CYP3A74 (Cytochrome P450 3A) in Bos taurus

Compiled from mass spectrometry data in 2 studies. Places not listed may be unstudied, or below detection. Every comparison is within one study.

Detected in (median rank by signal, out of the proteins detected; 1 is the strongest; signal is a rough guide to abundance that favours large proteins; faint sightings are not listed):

• myoblasts	#1600 of 4800 (1 study)

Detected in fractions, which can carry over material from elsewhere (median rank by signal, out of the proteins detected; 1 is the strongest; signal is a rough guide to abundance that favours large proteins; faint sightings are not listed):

• liver, membranes	#200 of 1000 (1 study)

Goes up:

• primary bovine myoblast lines derived from skeletal muscle and expanded in culture | conventional differentiation medium vs undifferentiated myoblasts in myoblast medium | 1.8× (n=2)